**NP-40-insoluble proteome of replicatively senescent versus proliferating human IMR90 lung fibroblasts (rows 1–278 of 1114)**

IMR90 human fetal lung fibroblasts were passaged until most cells reached replicative senescence (over 60 population doublings) and compared with early-passage, dividing cells (under 32). The detergent-insoluble pellet was collected by ultracentrifugation after NP-40 treatment of freeze-thaw lysates. Replicative senescence is a permanent growth arrest driven largely by telomere shortening.

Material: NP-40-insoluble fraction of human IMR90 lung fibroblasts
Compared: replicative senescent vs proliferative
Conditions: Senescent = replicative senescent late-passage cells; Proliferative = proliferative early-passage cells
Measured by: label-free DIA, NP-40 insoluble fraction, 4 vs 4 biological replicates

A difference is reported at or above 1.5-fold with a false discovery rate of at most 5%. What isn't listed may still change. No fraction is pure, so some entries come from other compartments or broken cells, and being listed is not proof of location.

Of 7118 proteins compared, 530 were higher and 584 lower in “Senescent” than in “Proliferative”.

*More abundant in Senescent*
FAN1 (Fanconi-associated nuclease 1): 8.5-fold, 2/2 agree, q=0.006; PTGS1 (Prostaglandin G/H synthase 1): 7.2-fold, 4/4 agree, q=7e-05; SFRP1 (Secreted frizzled-related protein 1): 6.7-fold, 4/4 agree, q=5e-05; GPNMB (Transmembrane glycoprotein NMB): 5.4-fold, 4/4 agree, q=0.0007; TXNIP (Thioredoxin-interacting protein): 4.7-fold, 4/4 agree, q=0.0001; TNFRSF21 (Tumor necrosis factor receptor superfamily member 21): 4.7-fold, 4/4 agree, q=0.002; CHMP5 (Charged multivesicular body protein 5): 4.4-fold, 2/2 agree, q=0.02; LAMA4 (Laminin subunit alpha-4): 4-fold, 4/4 agree, q=0.001; CARD16 (Caspase recruitment domain-containing protein 16): 4-fold, 4/4 agree, q=0.0008; RPGRIP1L (Protein fantom): 3.5-fold, 3/3 agree, q=0.02; COL11A1 (Collagen alpha-1(XI) chain): 3.5-fold, 4/4 agree, q=7e-05; ITPR3 (Inositol 1,4,5-trisphosphate-gated calcium channel ITPR3): 3.4-fold, 4/4 agree, q=3e-05; AK3 (GTP:AMP phosphotransferase AK3, mitochondrial): 3.2-fold, 4/4 agree, q=0.0001; S100A6 (Protein S100-A6): 3.2-fold, 4/4 agree, q=0.01; FRY (Protein furry homolog): 3.2-fold, 4/4 agree, q=0.0003; NPTX1 (Neuronal pentraxin-1): 3.1-fold, 4/4 agree, q=0.0008; LAMTOR5 (Ragulator complex protein LAMTOR5): 3.1-fold, 4/4 agree, q=0.02; TOMM7 (Mitochondrial import receptor subunit TOM7 homolog): 3.1-fold, 2/2 agree, q=0.03; MME (Neprilysin): 3-fold, 4/4 agree, q=0.001; HMGA2 (High mobility group AT-hook 2): 3-fold, 4/4 agree, q=0.007; ERAP2 (Endoplasmic reticulum aminopeptidase 2): 3-fold, 4/4 agree, q=0.0002.
HFE (Hereditary hemochromatosis protein): 3-fold, 4/4 agree, q=0.03; DYSF (Dysferlin): 2.9-fold, 4/4 agree, q=0.0006; TNFAIP2 (Tumor necrosis factor alpha-induced protein 2): 2.9-fold, 4/4 agree, q=0.0004; TRPV4 (Transient receptor potential cation channel subfamily V member 4): 2.9-fold, 4/4 agree, q=0.0003; S100A13 (Protein S100-A13): 2.8-fold, 4/4 agree, q=0.006; S100A11 (Protein S100-A11): 2.8-fold, 4/4 agree, q=0.001; ALDH2 (Aldehyde dehydrogenase, mitochondrial): 2.7-fold, 4/4 agree, q=7e-05; CSTB (Cystatin-B): 2.7-fold, 4/4 agree, q=0.002; COX7B (Cytochrome c oxidase subunit 7B, mitochondrial): 2.7-fold, 2/2 agree, q=0.007; IGFBP5 (Insulin-like growth factor-binding protein 5): 2.7-fold, 4/4 agree, q=0.0001; CS (Citrate synthase, mitochondrial): 2.7-fold, 4/4 agree, q=0.0006; PDK1 ([Pyruvate dehydrogenase (acetyl-transferring)] kinase isozyme 1, mitochondrial): 2.7-fold, 4/4 agree, q=9e-05; TMEM35A (Novel acetylcholine receptor chaperone): 2.6-fold, 4/4 agree, q=0.005; NDUFA7 (NADH dehydrogenase [ubiquinone] 1 alpha subcomplex subunit 7): 2.6-fold, 4/4 agree, q=0.03; QPRT (Nicotinate-nucleotide pyrophosphorylase [carboxylating]): 2.6-fold, 4/4 agree, q=0.002; NDUFAB1 (Acyl carrier protein, mitochondrial): 2.6-fold, 4/4 agree, q=0.03; SERPINE2 (Glia-derived nexin): 2.6-fold, 4/4 agree, q=7e-05; RNF13 (E3 ubiquitin-protein ligase RNF13): 2.6-fold, 3/3 agree, q=0.02; CPNE7 (Copine-7): 2.6-fold, 4/4 agree, q=6e-05; CPOX (Oxygen-dependent coproporphyrinogen-III oxidase, mitochondrial): 2.6-fold, 4/4 agree, q=0.0001; PRDX5 (Peroxiredoxin-5, mitochondrial): 2.6-fold, 4/4 agree, q=0.0002.
SELENBP1 (Methanethiol oxidase): 2.5-fold, 4/4 agree, q=0.008; H6PD (GDH/6PGL endoplasmic bifunctional protein): 2.5-fold, 4/4 agree, q=0.0006; PPA2 (Inorganic pyrophosphatase 2, mitochondrial): 2.5-fold, 4/4 agree, q=0.004; ERO1A (ERO1-like protein alpha): 2.5-fold, 4/4 agree, q=0.0003; BAIAP2L1 (BAR/IMD domain-containing adapter protein 2-like 1): 2.5-fold, 4/4 agree, q=0.0003; CKB (Creatine kinase B-type): 2.4-fold, 4/4 agree, q=9e-05; S100A10 (Protein S100-A10): 2.4-fold, 4/4 agree, q=0.04; NDUFA2 (NADH dehydrogenase [ubiquinone] 1 alpha subcomplex subunit 2): 2.4-fold, 4/4 agree, q=0.02; SPON2 (Spondin-2): 2.4-fold, 4/4 agree, q=0.001; COX7C (Cytochrome c oxidase subunit 7C, mitochondrial): 2.4-fold, 4/4 agree, q=0.03; LPIN3 (Phosphatidate phosphatase LPIN3): 2.4-fold, 4/4 agree, q=0.005; COX6B1 (Cytochrome c oxidase subunit 6B1): 2.4-fold, 4/4 agree, q=0.02; SEMA3C (Semaphorin-3C): 2.3-fold, 4/4 agree, q=0.0002; VAMP2 (Vesicle-associated membrane protein 2): 2.3-fold, 2/2 agree, q=0.04; POF1B (Protein POF1B): 2.3-fold, 3/3 agree, q=0.001; FKBP2 (Peptidyl-prolyl cis-trans isomerase FKBP2): 2.3-fold, 4/4 agree, q=0.002; GRPEL1 (GrpE protein homolog 1, mitochondrial): 2.3-fold, 4/4 agree, q=0.002; IFIT2 (Interferon-induced protein with tetratricopeptide repeats 2): 2.3-fold, 4/4 agree, q=0.005; GAA (Lysosomal alpha-glucosidase): 2.3-fold, 4/4 agree, q=0.002; TP53I3 (Quinone oxidoreductase PIG3): 2.2-fold, 4/4 agree, q=0.002; ECI1 (Enoyl-CoA delta isomerase 1, mitochondrial): 2.2-fold, 4/4 agree, q=0.004.
ELFN2 (Protein phosphatase 1 regulatory subunit 29): 2.2-fold, 4/4 agree, q=0.004; SQOR (Sulfide:quinone oxidoreductase, mitochondrial): 2.2-fold, 4/4 agree, q=0.0004; HPCAL1 (Hippocalcin-like protein 1): 2.2-fold, 4/4 agree, q=0.03; GPR155 (Lysosomal cholesterol signaling protein): 2.2-fold, 4/4 agree, q=0.001; TGFBI (Transforming growth factor-beta-induced protein ig-h3): 2.2-fold, 4/4 agree, q=0.006; POFUT2 (GDP-fucose protein O-fucosyltransferase 2): 2.2-fold, 4/4 agree, q=0.001; COX7A2 (Cytochrome c oxidase subunit 7A2, mitochondrial): 2.2-fold, 4/4 agree, q=0.03; SH3BGRL3 (SH3 domain-binding glutamic acid-rich-like protein 3): 2.2-fold, 4/4 agree, q=0.004; PPIC (Peptidyl-prolyl cis-trans isomerase C): 2.2-fold, 4/4 agree, q=0.001; NIPSNAP1 (Protein NipSnap homolog 1): 2.2-fold, 4/4 agree, q=0.003; LAMTOR3 (Ragulator complex protein LAMTOR3): 2.2-fold, 4/4 agree, q=0.003; CTSC (Dipeptidyl peptidase 1): 2.2-fold, 4/4 agree, q=0.009; POFUT1 (GDP-fucose protein O-fucosyltransferase 1): 2.2-fold, 4/4 agree, q=0.0001; AGRN (Agrin): 2.2-fold, 4/4 agree, q=0.005; ALDH3B1 (Aldehyde dehydrogenase family 3 member B1): 2.2-fold, 4/4 agree, q=0.0001; MAMDC2 (MAM domain-containing protein 2): 2.2-fold, 4/4 agree, q=0.006; MMAB (Corrinoid adenosyltransferase MMAB): 2.2-fold, 4/4 agree, q=0.009; TKT (Transketolase): 2.2-fold, 4/4 agree, q=0.0001; S100A16 (Protein S100-A16): 2.2-fold, 4/4 agree, q=0.02; FBN1 (Fibrillin-1): 2.1-fold, 4/4 agree, q=0.009; PLOD2 (Procollagen-lysine,2-oxoglutarate 5-dioxygenase 2): 2.1-fold, 4/4 agree, q=0.0003.
NUDT2 (Bis(5'-nucleosyl)-tetraphosphatase [asymmetrical]): 2.1-fold, 4/4 agree, q=0.05; MFSD3 (Major facilitator superfamily domain-containing protein 3): 2.1-fold, 4/4 agree, q=0.03; RAB3IL1 (Guanine nucleotide exchange factor for Rab-3A): 2.1-fold, 4/4 agree, q=0.01; PEA15 (Astrocytic phosphoprotein PEA-15): 2.1-fold, 4/4 agree, q=0.0008; HSD17B10 (3-hydroxyacyl-CoA dehydrogenase type-2): 2.1-fold, 4/4 agree, q=0.001; PAK1 (Serine/threonine-protein kinase PAK 1): 2.1-fold, 4/4 agree, q=0.007; TPP1 (Tripeptidyl-peptidase 1): 2.1-fold, 4/4 agree, q=0.0003; COX6C (Cytochrome c oxidase subunit 6C): 2.1-fold, 4/4 agree, q=0.05; LTBP1 (Latent-transforming growth factor beta-binding protein 1): 2.1-fold, 4/4 agree, q=0.01; COL18A1 (Collagen alpha-1(XVIII) chain): 2.1-fold, 4/4 agree, q=0.0001; MRPL57 (Large ribosomal subunit protein mL63): 2.1-fold, 4/4 agree, q=0.03; ALDH5A1 (Succinate-semialdehyde dehydrogenase, mitochondrial): 2.1-fold, 4/4 agree, q=0.006; ITGB3 (Integrin beta-3): 2.1-fold, 4/4 agree, q=0.02; MMP2 (72 kDa type IV collagenase): 2.1-fold, 4/4 agree, q=0.0007; GPX1 (Glutathione peroxidase 1): 2.1-fold, 4/4 agree, q=0.0002; COA3 (Cytochrome c oxidase assembly factor 3 homolog, mitochondrial): 2.1-fold, 4/4 agree, q=0.03; DLST (Dihydrolipoyllysine-residue succinyltransferase component of 2-oxoglutarate dehydrogenase complex, mitochondrial): 2.1-fold, 4/4 agree, q=0.002; IRS2 (Insulin receptor substrate 2): 2.1-fold, 4/4 agree, q=0.04; CPT2 (Carnitine O-palmitoyltransferase 2, mitochondrial): 2.1-fold, 4/4 agree, q=0.005; LAMB1 (Laminin subunit beta-1): 2.1-fold, 4/4 agree, q=0.002; MYDGF (Myeloid-derived growth factor): 2.1-fold, 4/4 agree, q=0.002.
TRPA1 (Transient receptor potential cation channel subfamily A member 1): 2.1-fold, 4/4 agree, q=0.002; HSPA4L (Heat shock 70 kDa protein 4L): 2.1-fold, 4/4 agree, q=0.01; ARHGEF6 (Rho guanine nucleotide exchange factor 6): 2.1-fold, 4/4 agree, q=0.002; SELENOF (Selenoprotein F): 2.1-fold, 4/4 agree, q=0.004; GPX4 (Phospholipid hydroperoxide glutathione peroxidase GPX4): 2.1-fold, 4/4 agree, q=0.008; FAM210B (Protein FAM210B, mitochondrial): 2.1-fold, 4/4 agree, q=0.04; BAG2 (BAG family molecular chaperone regulator 2): 2.1-fold, 4/4 agree, q=0.001; EPHX4 (Epoxide hydrolase 4): 2-fold, 4/4 agree, q=0.0006; PPIF (Peptidyl-prolyl cis-trans isomerase F, mitochondrial): 2-fold, 4/4 agree, q=0.02; FH (Fumarate hydratase, mitochondrial): 2-fold, 4/4 agree, q=0.002.

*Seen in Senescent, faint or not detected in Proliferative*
SYNGR2 (Synaptogyrin-2): 4/4 replicates; LYRM4 (LYR motif-containing protein 4): 4/4 replicates; CYSTM1 (Cysteine-rich and transmembrane domain-containing protein 1): 4/4 replicates; RNF167 (E3 ubiquitin-protein ligase RNF167): 4/4 replicates; GPAT3 (Glycerol-3-phosphate acyltransferase 3): 4/4 replicates; CTSZ (Cathepsin Z): 4/4 replicates; TNFSF4 (Tumor necrosis factor ligand superfamily member 4): 4/4 replicates; OXSM (3-oxoacyl-[acyl-carrier-protein] synthase, mitochondrial): 4/4 replicates.

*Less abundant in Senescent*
CEP128 (Centrosomal protein of 128 kDa): 17-fold, 2/2 agree, q=0.0008; KRT19 (Keratin, type I cytoskeletal 19): 13-fold, 3/3 agree, q=5e-05; KRT7 (Keratin, type II cytoskeletal 7): 12-fold, 4/4 agree, q=2e-06; SULF1 (Extracellular sulfatase Sulf-1): 10-fold, 2/2 agree, q=0.002; DAAM2 (Disheveled-associated activator of morphogenesis 2): 8.6-fold, 3/3 agree, q=0.02; KRT8 (Keratin, type II cytoskeletal 8): 7.5-fold, 4/4 agree, q=2e-05; DES (Desmin): 6.1-fold, 4/4 agree, q=3e-05; KRT18 (Keratin, type I cytoskeletal 18): 5.3-fold, 4/4 agree, q=1e-05; POC1A (POC1 centriolar protein homolog A): 4.8-fold, 4/4 agree, q=0.0006; HAUS1 (HAUS augmin-like complex subunit 1): 4.7-fold, 3/3 agree, q=0.009; IRF6 (Interferon regulatory factor 6): 4.3-fold, 3/3 agree, q=0.002; PNPLA4 (Patatin-like phospholipase domain-containing protein 4): 4.1-fold, 4/4 agree, q=0.0001; FIRRM (FIGNL1-interacting regulator of recombination and mitosis): 4-fold, 4/4 agree, q=0.0004; ADGRG6 (Adhesion G-protein coupled receptor G6): 4-fold, 4/4 agree, q=0.002; HELLS (Lymphoid-specific helicase): 3.8-fold, 4/4 agree, q=5e-05; CIT (Citron Rho-interacting kinase): 3.8-fold, 4/4 agree, q=1e-05; ATAD2 (ATPase family AAA domain-containing protein 2): 3.7-fold, 4/4 agree, q=7e-05; FANCD2 (Fanconi anemia group D2 protein): 3.6-fold, 4/4 agree, q=7e-05; UHRF1 (E3 ubiquitin-protein ligase UHRF1): 3.6-fold, 4/4 agree, q=4e-05; KCTD20 (BTB/POZ domain-containing protein KCTD20): 3.6-fold, 3/3 agree, q=0.002; FANCA (Fanconi anemia group A protein): 3.5-fold, 3/3 agree, q=0.0008; CENPI (Centromere protein I): 3.5-fold, 4/4 agree, q=0.0001; POLA1 (DNA polymerase alpha catalytic subunit): 3.5-fold, 4/4 agree, q=0.0001; BRD8 (Bromodomain-containing protein 8): 3.4-fold, 4/4 agree, q=0.01; CKAP2 (Cytoskeleton-associated protein 2): 3.4-fold, 4/4 agree, q=0.0003; KIFC1 (Kinesin-like protein KIFC1): 3.3-fold, 4/4 agree, q=0.0003.
KIF4A (Chromosome-associated kinesin KIF4A): 3.3-fold, 4/4 agree, q=9e-05; TEX30 (Testis-expressed protein 30): 3.2-fold, 4/4 agree, q=0.03; ZFHX4 (Zinc finger homeobox protein 4): 3.2-fold, 4/4 agree, q=0.0005; EZH2 (Histone-lysine N-methyltransferase EZH2): 3.2-fold, 4/4 agree, q=0.0006; CENPE (Centromere-associated protein E): 3.2-fold, 2/2 agree, q=0.007; NUSAP1 (Nucleolar and spindle-associated protein 1): 3.1-fold, 4/4 agree, q=0.002; FANCI (Fanconi anemia group I protein): 3.1-fold, 4/4 agree, q=1e-05; NCAPD3 (Condensin-2 complex subunit D3): 3.1-fold, 4/4 agree, q=8e-05; CDCA8 (Borealin): 3.1-fold, 4/4 agree, q=0.0003; NCAPG2 (Condensin-2 complex subunit G2): 3.1-fold, 4/4 agree, q=5e-05; WDR76 (WD repeat-containing protein 76): 3-fold, 4/4 agree, q=5e-05; DPYD (Dihydropyrimidine dehydrogenase [NADP(+)]): 3-fold, 4/4 agree, q=0.02; ATAD5 (ATPase family AAA domain-containing protein 5): 2.9-fold, 2/2 agree, q=0.0007; PXK (PX domain-containing protein kinase-like protein): 2.9-fold, 3/3 agree, q=0.001; KIF2C (Kinesin-like protein KIF2C): 2.9-fold, 4/4 agree, q=0.0005; RRM2 (Ribonucleoside-diphosphate reductase subunit M2): 2.9-fold, 4/4 agree, q=0.0001; NCAPH2 (Condensin-2 complex subunit H2): 2.8-fold, 4/4 agree, q=6e-05; PRIM1 (DNA primase small subunit): 2.8-fold, 4/4 agree, q=0.0001; ENDOD1 (Endonuclease domain-containing 1 protein): 2.8-fold, 3/3 agree, q=0.002; LIN9 (Protein lin-9 homolog): 2.8-fold, 2/2 agree, q=0.006; RACGAP1 (Rac GTPase-activating protein 1): 2.8-fold, 4/4 agree, q=5e-05; KIF11 (Kinesin-like protein KIF11): 2.8-fold, 4/4 agree, q=0.0003; MKI67 (Proliferation marker protein Ki-67): 2.8-fold, 4/4 agree, q=0.0003; INCENP (Inner centromere protein): 2.7-fold, 4/4 agree, q=0.0003; KIF22 (Kinesin-like protein KIF22): 2.7-fold, 3/3 agree, q=0.002; AURKB (Aurora kinase B): 2.7-fold, 4/4 agree, q=0.0001.
BUB1B (Mitotic checkpoint serine/threonine-protein kinase BUB1 beta): 2.7-fold, 4/4 agree, q=0.0009; PPP1R13L (RelA-associated inhibitor): 2.7-fold, 4/4 agree, q=0.0001; SKA3 (Spindle and kinetochore-associated protein 3): 2.7-fold, 3/3 agree, q=0.0005; MCM5 (DNA replication licensing factor MCM5): 2.7-fold, 4/4 agree, q=5e-05; FANCG (Fanconi anemia group G protein): 2.7-fold, 2/2 agree, q=0.002; JADE1 (Protein Jade-1): 2.7-fold, 4/4 agree, q=0.0006; MASTL (Serine/threonine-protein kinase greatwall): 2.7-fold, 2/2 agree, q=0.006; NSD2 (Histone-lysine N-methyltransferase NSD2): 2.6-fold, 4/4 agree, q=6e-05; CDC25C (M-phase inducer phosphatase 3): 2.6-fold, 4/4 agree, q=0.001; MCM3 (DNA replication licensing factor MCM3): 2.6-fold, 4/4 agree, q=7e-05; CHAF1A (Chromatin assembly factor 1 subunit A): 2.6-fold, 4/4 agree, q=0.0005; ZBTB2 (Zinc finger and BTB domain-containing protein 2): 2.6-fold, 3/3 agree, q=0.02; KIF20A (Kinesin-like protein KIF20A): 2.6-fold, 4/4 agree, q=0.0002; MCM7 (DNA replication licensing factor MCM7): 2.6-fold, 4/4 agree, q=6e-05; CDC45 (Cell division control protein 45 homolog): 2.6-fold, 2/2 agree, q=0.002; SLFN11 (Schlafen family member 11): 2.6-fold, 4/4 agree, q=5e-05; KIF23 (Kinesin-like protein): 2.5-fold, 4/4 agree, q=7e-05; DNMT1 (DNA (cytosine-5)-methyltransferase 1): 2.5-fold, 4/4 agree, q=6e-05; ANLN (Anillin): 2.5-fold, 4/4 agree, q=0.0003; THBS2 (Thrombospondin-2): 2.5-fold, 2/2 agree, q=0.009; DIAPH3 (Protein diaphanous homolog 3): 2.5-fold, 4/4 agree, q=7e-05; TONSL (Tonsoku-like protein): 2.5-fold, 4/4 agree, q=6e-05; PRIM2 (DNA primase large subunit): 2.5-fold, 4/4 agree, q=5e-05; PKMYT1 (Membrane-associated tyrosine- and threonine-specific cdc2-inhibitory kinase): 2.5-fold, 4/4 agree, q=0.0002; CTDSPL2 (CTD small phosphatase-like protein 2): 2.5-fold, 4/4 agree, q=0.0002; TPX2 (Targeting protein for Xklp2): 2.5-fold, 4/4 agree, q=0.02.
SMC4 (Structural maintenance of chromosomes protein 4): 2.5-fold, 4/4 agree, q=6e-05; H1-1 (Histone H1.1): 2.5-fold, 4/4 agree, q=0.003; WDHD1 (WD repeat and HMG-box DNA-binding protein 1): 2.5-fold, 4/4 agree, q=7e-05; GPATCH11 (G patch domain-containing protein 11): 2.5-fold, 4/4 agree, q=0.0007; POLD1 (DNA polymerase delta catalytic subunit): 2.4-fold, 4/4 agree, q=7e-05; STEAP2 (Metalloreductase STEAP2): 2.4-fold, 4/4 agree, q=0.0006; PLK1 (Serine/threonine-protein kinase PLK1): 2.4-fold, 4/4 agree, q=0.0004; MCM4 (DNA replication licensing factor MCM4): 2.4-fold, 4/4 agree, q=0.0004; NFATC2IP (NFATC2-interacting protein): 2.4-fold, 4/4 agree, q=0.01; APOBEC3B (DNA dC->dU-editing enzyme APOBEC-3B): 2.4-fold, 4/4 agree, q=0.001; PCDHGA11 (Protocadherin gamma-A11): 2.4-fold, 4/4 agree, q=0.002; MUS81 (Structure-specific endonuclease subunit MUS81): 2.4-fold, 4/4 agree, q=0.0004; POLE (DNA polymerase epsilon catalytic subunit A): 2.4-fold, 4/4 agree, q=0.0003; CD320 (CD320 antigen): 2.4-fold, 4/4 agree, q=0.0003; BDKRB1 (B1 bradykinin receptor): 2.4-fold, 4/4 agree, q=0.004; CHAF1B (Chromatin assembly factor 1 subunit B): 2.4-fold, 4/4 agree, q=0.0005; TSPYL5 (Testis-specific Y-encoded-like protein 5): 2.4-fold, 4/4 agree, q=0.0003; MCM6 (DNA replication licensing factor MCM6): 2.4-fold, 4/4 agree, q=0.0001; POLA2 (DNA polymerase alpha subunit B): 2.4-fold, 4/4 agree, q=0.0005; PARP2 (Poly [ADP-ribose] polymerase 2): 2.4-fold, 4/4 agree, q=8e-05; CHEK1 (Serine/threonine-protein kinase Chk1): 2.4-fold, 4/4 agree, q=0.001; MCM2 (DNA replication licensing factor MCM2): 2.3-fold, 4/4 agree, q=0.0003; ECT2 (Protein ECT2): 2.3-fold, 4/4 agree, q=0.0009; CDC20 (Cell division cycle protein 20 homolog): 2.3-fold, 4/4 agree, q=0.001; RECQL4 (ATP-dependent DNA helicase Q4): 2.3-fold, 2/2 agree, q=0.01; TPM1 (Tropomyosin 1): 2.3-fold, 4/4 agree, q=0.03.
AKAP12 (A-kinase anchor protein 12): 2.3-fold, 4/4 agree, q=0.0009; ZNF22 (Zinc finger protein 22): 2.3-fold, 4/4 agree, q=0.008; ZBED1 (E3 SUMO-protein ligase ZBED1): 2.3-fold, 4/4 agree, q=0.001; SLC43A3 (Equilibrative nucleobase transporter 1): 2.3-fold, 4/4 agree, q=0.03; SLC6A6 (Transporter): 2.3-fold, 4/4 agree, q=0.0001; NCAPD2 (Condensin complex subunit 1): 2.3-fold, 4/4 agree, q=6e-05; MMS22L (Protein MMS22-like): 2.3-fold, 4/4 agree, q=0.0005; RELT (Tumor necrosis factor receptor superfamily member 19L): 2.3-fold, 3/3 agree, q=0.001; MEX3A (RNA-binding protein MEX3A): 2.3-fold, 4/4 agree, q=0.0009; RAD51C (DNA repair protein RAD51 homolog 3): 2.3-fold, 4/4 agree, q=0.0006; TIMELESS (Protein timeless homolog): 2.3-fold, 3/3 agree, q=0.0003.

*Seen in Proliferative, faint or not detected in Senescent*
PCDHGB5 (Protocadherin gamma-B5): 4/4 replicates; ORC6 (Origin recognition complex subunit 6): 4/4 replicates; LYN (Tyrosine-protein kinase Lyn): 4/4 replicates; ITGA11 (Integrin alpha-11): 4/4 replicates; DSG2 (Desmoglein-2): 4/4 replicates; KCNK2 (Potassium channel subfamily K member 2): 4/4 replicates; SLC7A2 (Cationic amino acid transporter 2): 4/4 replicates; BACE2 (Beta-secretase 2): 4/4 replicates; KNL1 (Outer kinetochore KNL1 complex subunit KNL1): 4/4 replicates; CGGBP1 (CGG triplet repeat-binding protein 1): 4/4 replicates; KIRREL3 (Kin of IRRE-like protein 3): 4/4 replicates; PRXL2A (Peroxiredoxin-like 2A): 4/4 replicates; RMI1 (RecQ-mediated genome instability protein 1): 4/4 replicates; NDN (Necdin): 4/4 replicates.
CBX2 (Chromobox protein homolog 2): 4/4 replicates; SLC7A14 (Solute carrier family 7 member 14): 4/4 replicates; NSL1 (Kinetochore-associated protein NSL1 homolog): 4/4 replicates; BRIP1 (Fanconi anemia group J protein): 4/4 replicates; ROR2 (Receptor tyrosine kinase like orphan receptor 2): 4/4 replicates; CETN3 (Centrin-3): 4/4 replicates; RAD51 (DNA repair protein RAD51 homolog 1): 4/4 replicates; AFAP1L1 (Actin filament-associated protein 1-like 1): 4/4 replicates; BARD1 (BRCA1-associated RING domain protein 1): 4/4 replicates; SAPCD2 (Suppressor APC domain-containing protein 2): 4/4 replicates; RAD54B (DNA repair and recombination protein RAD54B): 4/4 replicates; KCTD15 (BTB/POZ domain-containing protein KCTD15): 4/4 replicates; PDE1C (Dual specificity calcium/calmodulin-dependent 3',5'-cyclic nucleotide phosphodiesterase 1C): 4/4 replicates; CDCA5 (Sororin): 4/4 replicates.
ZNF217 (Zinc finger protein 217): 4/4 replicates; PLXNA2 (Plexin-A2): 4/4 replicates; KIF18B (Kinesin-like protein KIF18B): 4/4 replicates; MYRF (Myelin regulatory factor): 4/4 replicates; UNC5B (Netrin receptor UNC5B): 4/4 replicates; FLRT2 (Leucine-rich repeat transmembrane protein FLRT2): 4/4 replicates; PIMREG (Protein PIMREG): 4/4 replicates; FLI1 (Friend leukemia integration 1 transcription factor): 4/4 replicates; SGO2 (Shugoshin 2): 4/4 replicates; HEPH (Hephaestin): 4/4 replicates; PLEKHG4B (Pleckstrin homology domain-containing family G member 4B): 4/4 replicates; HASPIN (Serine/threonine-protein kinase haspin): 4/4 replicates.

Proteins of DNA replication, mitosis and centromeres (UHRF1, HELLS, POLA1, KIF4A, NUF2, CENPI) fall, as expected from cell-cycle arrest, while mitochondrial and lysosomal proteins tend to rise and histones fall. Because this is one fraction, its changes mix altered insolubility with altered total abundance. The loss of keratins 7, 8, 18 and 19 and of desmin may reflect a shift in culture composition over many passages rather than a change within fibroblasts.